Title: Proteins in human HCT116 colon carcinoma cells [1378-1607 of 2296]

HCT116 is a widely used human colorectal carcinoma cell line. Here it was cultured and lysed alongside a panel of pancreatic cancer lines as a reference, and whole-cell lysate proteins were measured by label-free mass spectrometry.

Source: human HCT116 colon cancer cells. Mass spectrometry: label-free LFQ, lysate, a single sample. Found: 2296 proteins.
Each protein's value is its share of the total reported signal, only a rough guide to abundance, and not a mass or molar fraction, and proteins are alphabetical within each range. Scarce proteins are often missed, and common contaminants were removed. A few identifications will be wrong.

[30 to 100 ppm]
- ACOT13 (Acyl-coenzyme A thioesterase 13)
- ACOX1 (Peroxisomal acyl-coenzyme A oxidase 1)
- ACSL4 (Long-chain-fatty-acid--CoA ligase 4)
- AIP (AH receptor-interacting protein)
- ALDH1A3 (Retinaldehyde dehydrogenase 3)
- ALDH2 (Aldehyde dehydrogenase, mitochondrial)
- AP2M1 (AP-2 complex subunit mu)
- ARGLU1 (Arginine and glutamate-rich protein 1)
- ARL1 (ADP-ribosylation factor-like protein 1)
- ARL3 (ADP-ribosylation factor-like protein 3)
- ARL8B (ADP-ribosylation factor-like protein 8B)
- ARPC5L (Actin-related protein 2/3 complex subunit 5-like protein)
- ATOX1 (Copper transport protein ATOX1)
- ATP5ME (ATP synthase F(0) complex subunit e, mitochondrial)
- ATP6V1C1 (V-type proton ATPase subunit C 1)
- ATP6V1E1/ATP6V1E2 (V-type proton ATPase subunit E 1)
- BCAS2 (Pre-mRNA-splicing factor SPF27)
- BMS1 (Ribosome biogenesis protein BMS1 homolog)
- C4A/C4B (Complement C4-A)
- CAB39/CAB39L (Calcium-binding protein 39)
- CARHSP1 (Calcium-regulated heat-stable protein 1)
- CBFB (Core-binding factor subunit beta)
- CDC5L (Cell division cycle 5-like protein)
- CDKN2AIPNL (CDKN2AIP N-terminal-like protein)
- CELF1/CELF2 (CUGBP Elav-like family member 1)
- CHMP1A (Charged multivesicular body protein 1a)
- CHMP5 (Charged multivesicular body protein 5)
- CIAO1 (Probable cytosolic iron-sulfur protein assembly protein CIAO1)
- CKS1B (Cyclin-dependent kinases regulatory subunit 1)
- CLNS1A (Methylosome subunit pICln)
- CLPP (ATP-dependent Clp protease proteolytic subunit, mitochondrial)
- CNOT1 (CCR4-NOT transcription complex subunit 1)
- COPS2 (COP9 signalosome complex subunit 2)
- COPS6 (COP9 signalosome complex subunit 6)
- CPD (Carboxypeptidase D)
- CPSF1 (Cleavage and polyadenylation specificity factor subunit 1)
- CPSF3 (Cleavage and polyadenylation specificity factor subunit 3)
- CSNK2A2 (Casein kinase II subunit alpha')
- CTBP2 (C-terminal-binding protein 2)
- CUL1 (Cullin-1)
- DAP3 (Small ribosomal subunit protein mS29)
- DCAF7 (DDB1- and CUL4-associated factor 7)
- DCUN1D1 (DCN1-like protein 1)
- DDX20 (Probable ATP-dependent RNA helicase DDX20)
- DDX24 (ATP-dependent RNA helicase DDX24)
- DDX27 (Probable ATP-dependent RNA helicase DDX27)
- DHCR7 (7-dehydrocholesterol reductase)
- DIS3 (Exosome complex exonuclease RRP44)
- DLAT (Dihydrolipoyllysine-residue acetyltransferase component of pyruvate dehydrogenase complex, mitochondrial)
- DNAJA3 (DnaJ homolog subfamily A member 3, mitochondrial)
- DNAJC3 (DnaJ homolog subfamily C member 3)
- DNMT1 (DNA (cytosine-5)-methyltransferase 1)
- DNPH1 (5-hydroxymethyl-dUMP N-hydrolase)
- ECHDC1 (Ethylmalonyl-CoA decarboxylase)
- ECPAS (Proteasome adapter and scaffold protein ECM29)
- EGFR/ERBB2 (Epidermal growth factor receptor)
- EIF2B1 (Translation initiation factor eIF2B subunit alpha)
- ENAH/EVL (Protein enabled homolog)
- ENSA (Alpha-endosulfine)
- EPS8L2 (Epidermal growth factor receptor kinase substrate 8-like protein 2)
- ERLIN2 (Erlin-2)
- ESYT1 (Extended synaptotagmin-1)
- ETHE1 (Persulfide dioxygenase ETHE1, mitochondrial)
- EXOSC2 (Exosome complex component RRP4)
- EXOSC4 (Exosome complex component RRP41)
- EXOSC8 (Exosome complex component RRP43)
- FAF2 (FAS-associated factor 2)
- FDFT1 (Squalene synthase)
- FIP1L1 (Pre-mRNA 3'-end-processing factor FIP1)
- FKBP2 (Peptidyl-prolyl cis-trans isomerase FKBP2)
- GALE (UDP-glucose 4-epimerase)
- GAMT (Guanidinoacetate N-methyltransferase)
- GBE1 (1,4-alpha-glucan-branching enzyme)
- GCLC (Glutamate--cysteine ligase catalytic subunit)
- GIGYF2 (GRB10-interacting GYF protein 2)
- GNAI3 (Guanine nucleotide-binding protein G(i) subunit alpha-3)
- GTF2F2 (General transcription factor IIF subunit 2)
- HACD3 (Very-long-chain (3R)-3-hydroxyacyl-CoA dehydratase 3)
- HDDC2 (5'-deoxynucleotidase HDDC2)
- HEBP1 (Heme-binding protein 1)
- HGS (Hepatocyte growth factor-regulated tyrosine kinase substrate)
- HLA-B/HLA-G (HLA class I histocompatibility antigen, B alpha chain)
- HMGA2 (High mobility group protein HMGI-C)
- HP1BP3 (Heterochromatin protein 1-binding protein 3)
- HPCAL1/HPCA/NCALD (Hippocalcin-like protein 1)
- HYPK (Huntingtin-interacting protein K)
- IDH3B (Isocitrate dehydrogenase [NAD] subunit beta, mitochondrial)
- ILK (Scaffold protein ILK)
- IRF2BPL/IRF2BP2 (Probable E3 ubiquitin-protein ligase IRF2BPL)
- IST1 (IST1 homolog)
- JMJD6 (Bifunctional arginine demethylase and lysyl-hydroxylase JMJD6)
- KRAS (GTPase KRas)
- LARP1/LARP1B (La-related protein 1)
- LIN7C/LIN7A/LIN7B (Protein lin-7 homolog C)
- LLPH (Protein LLP homolog)
- LSG1 (Large subunit GTPase 1 homolog)
- LSM5 (U6 snRNA-associated Sm-like protein LSm5)
- LSM6 (U6 snRNA-associated Sm-like protein LSm6)
- LSR (Lipolysis-stimulated lipoprotein receptor)
- LTV1 (Protein LTV1 homolog)
- LYAR (Cell growth-regulating nucleolar protein)
- LYPLAL1 (Lysophospholipase-like protein 1)
- MAD2L1 (Mitotic spindle assembly checkpoint protein MAD2A)
- MAK16 (Protein MAK16 homolog)
- MARCKS (Myristoylated alanine-rich C-kinase substrate)
- MCTS1 (Malignant T-cell-amplified sequence 1)
- ME2 (NAD-dependent malic enzyme, mitochondrial)
- MICOS13 (MICOS complex subunit MIC13)
- MMS19 (MMS19 nucleotide excision repair protein homolog)
- MOV10 (Helicase MOV-10)
- MPST (3-mercaptopyruvate sulfurtransferase)
- MRPL45 (Large ribosomal subunit protein mL45)
- MRPS22 (Small ribosomal subunit protein mS22)
- MRPS23 (Small ribosomal subunit protein mS23)
- MRPS9 (Small ribosomal subunit protein uS9m)
- MTCH2 (Mitochondrial carrier homolog 2)
- MTX2 (Metaxin-2)
- MYDGF (Myeloid-derived growth factor)
- NCAPH (Condensin complex subunit 2)
- NDRG1 (Protein NDRG1)
- NDUFA9 (NADH dehydrogenase [ubiquinone] 1 alpha subcomplex subunit 9, mitochondrial)
- NDUFS5 (NADH dehydrogenase [ubiquinone] iron-sulfur protein 5)
- NDUFS8 (NADH dehydrogenase [ubiquinone] iron-sulfur protein 8, mitochondrial)
- NDUFV2 (NADH dehydrogenase [ubiquinone] flavoprotein 2, mitochondrial)
- NKRF (NF-kappa-B-repressing factor)
- NLE1 (Notchless protein homolog 1)
- NOP16 (Nucleolar protein 16)
- NTMT1 (N-terminal Xaa-Pro-Lys N-methyltransferase 1)
- NUCKS1 (Nuclear ubiquitous casein and cyclin-dependent kinase substrate 1)
- NUDT2 (Bis(5'-nucleosyl)-tetraphosphatase [asymmetrical])
- OPA1 (Dynamin-like GTPase OPA1, mitochondrial)
- OSBP/OSBP2 (Oxysterol-binding protein 1)
- PCNP (PEST proteolytic signal-containing nuclear protein)
- PCYT1A/PCYT1B (Choline-phosphate cytidylyltransferase A)
- PDCD10 (Programmed cell death protein 10)
- PDE12 (2',5'-phosphodiesterase 12)
- PELP1 (Proline-, glutamic acid- and leucine-rich protein 1)
- PGRMC1 (Membrane-associated progesterone receptor component 1)
- PNO1 (RNA-binding protein PNO1)
- PNPO (Pyridoxine-5'-phosphate oxidase)
- PNPT1 (Polyribonucleotide nucleotidyltransferase 1, mitochondrial)
- POLR2B (DNA-directed RNA polymerase II subunit RPB2)
- PPIE (Peptidyl-prolyl cis-trans isomerase E)
- PPIH (Peptidyl-prolyl cis-trans isomerase H)
- PPP1R2/PPP1R2B (Protein phosphatase inhibitor 2)
- PQBP1 (Polyglutamine-binding protein 1)
- PRPF31 (U4/U6 small nuclear ribonucleoprotein Prp31)
- PRRC1 (Protein PRRC1)
- PSMD9 (26S proteasome non-ATPase regulatory subunit 9)
- PSMG2 (Proteasome assembly chaperone 2)
- PTCD3 (Small ribosomal subunit protein mS39)
- PTK7 (Inactive tyrosine-protein kinase 7)
- PTPA (Serine/threonine-protein phosphatase 2A activator)
- PUM3 (Pumilio homolog 3)
- PWP1 (Periodic tryptophan protein 1 homolog)
- RAB21 (Ras-related protein Rab-21)
- RAB35 (Ras-related protein Rab-35)
- RALB (Ras-related protein Ral-B)
- RBM10/RBM5 (RNA-binding protein 10)
- RBM12 (RNA-binding protein 12)
- RBP1 (Retinol-binding protein 1)
- RELA (Transcription factor p65)
- RFC5 (Replication factor C subunit 5)
- RIOX2 (Ribosomal oxygenase 2)
- RO60 (RNA-binding protein RO60)
- RPIA (Ribose-5-phosphate isomerase)
- RRM2 (Ribonucleoside-diphosphate reductase subunit M2)
- RRP15 (RRP15-like protein)
- SART1 (U4/U6.U5 tri-snRNP-associated protein 1)
- SCAMP3 (Secretory carrier-associated membrane protein 3)
- SCFD1 (Sec1 family domain-containing protein 1)
- SDF4 (45 kDa calcium-binding protein)
- SEC61B (Protein transport protein Sec61 subunit beta)
- SEPHS1 (Selenide, water dikinase 1)
- SERPINB1 (Leukocyte elastase inhibitor)
- SERPINB5 (Serpin B5)
- SERPINB9 (Serpin B9)
- SF3A2 (Splicing factor 3A subunit 2)
- SF3B5 (Splicing factor 3B subunit 5)
- SH3BGRL (Adapter SH3BGRL)
- SHTN1 (Shootin-1)
- SKIC8 (Superkiller complex protein 8)
- SLC25A1 (Tricarboxylate transport protein, mitochondrial)
- SLC25A10 (Mitochondrial dicarboxylate carrier)
- SLC25A24 (Mitochondrial adenyl nucleotide antiporter SLC25A24)
- SLC38A2 (Sodium-coupled neutral amino acid symporter 2)
- SMARCA5 (SWI/SNF-related matrix-associated actin-dependent regulator of chromatin subfamily A member 5)
- SMC2 (Structural maintenance of chromosomes protein 2)
- SMNDC1 (Survival of motor neuron-related-splicing factor 30)
- SON (Protein SON)
- SPRYD4 (SPRY domain-containing protein 4)
- SRSF5 (Serine/arginine-rich splicing factor 5)
- SSR1 (Translocon-associated protein subunit alpha)
- SSR4 (Translocon-associated protein subunit delta)
- STAT3 (Signal transducer and activator of transcription 3)
- STT3A (Dolichyl-diphosphooligosaccharide--protein glycosyltransferase subunit STT3A)
- STUB1 (E3 ubiquitin-protein ligase CHIP)
- SURF4 (Surfeit locus protein 4)
- TACO1 (Translational activator of cytochrome c oxidase 1)
- TCERG1/CBLL1/TCERG1L (Transcription elongation regulator 1)
- TICAM2/TMED7 (TIR domain-containing adapter molecule 2)
- TIMM8B (Mitochondrial import inner membrane translocase subunit Tim8 B)
- TM9SF2 (Transmembrane 9 superfamily member 2)
- TMA7 (Translation machinery-associated protein 7)
- TNPO3 (Transportin-3)
- TPP1 (Tripeptidyl-peptidase 1)
- TRIP13 (Pachytene checkpoint protein 2 homolog)
- TRMT1 (tRNA (guanine(26)-N(2))-dimethyltransferase)
- TSFM (Elongation factor Ts, mitochondrial)
- TTC4 (Tetratricopeptide repeat protein 4)
- TUBB2A (Tubulin beta-2A chain)
- TYMS (Thymidylate synthase)
- UBAP2 (Ubiquitin-associated protein 2)
- UBE2C (Ubiquitin-conjugating enzyme E2 C)
- UBE2V2 (Ubiquitin-conjugating enzyme E2 variant 2)
- UBE2Z (Ubiquitin-conjugating enzyme E2 Z)
- UBR4 (E3 ubiquitin-protein ligase UBR4)
- UFC1 (Ubiquitin-fold modifier-conjugating enzyme 1)
- UFL1 (E3 UFM1-protein ligase 1)
- USP15 (Ubiquitin carboxyl-terminal hydrolase 15)
- UTP18 (U3 small nucleolar RNA-associated protein 18 homolog)
- VASP (Vasodilator-stimulated phosphoprotein)
- VPS4B/FIGNL1 (Vacuolar protein sorting-associated protein 4B)
- VRK1 (Serine/threonine-protein kinase VRK1)
- WDR3 (WD repeat-containing protein 3)
- WDR36 (WD repeat-containing protein 36)
- WDR75 (WD repeat-containing protein 75)
- WDR77 (Methylosome protein WDR77)
- ZC3H15 (Zinc finger CCCH domain-containing protein 15)
- ZNF326 (DBIRD complex subunit ZNF326)